**Staphylococcus aureus Putative DNA primase (SAUSA300_0809)**

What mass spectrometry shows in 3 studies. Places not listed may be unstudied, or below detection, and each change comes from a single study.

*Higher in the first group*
• 6 µM L15 (5 h) vs DMSO, in Staphylococcus aureus USA300 Lac (JE2) cells: 3.5x (n=4)
• growth in milk vs growth on BHI, in Staphylococcus aureus JE2 (MRSA) cultures grown on agar: quantified only in Milk (n=5)
• growth in milk vs growth on bovine serum, in Staphylococcus aureus JE2 (MRSA) cultures grown on agar: quantified only in Milk (n=5)

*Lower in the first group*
• 16 h vs 3 h of growth, in cells of Staphylococcus aureus USA300 LAC grown in TSB: 1.8x (n=4)
• 6 h vs 3 h of growth, in secreted proteins from Staphylococcus aureus USA300 LAC cultures grown in TSB: 2.4x (n=4)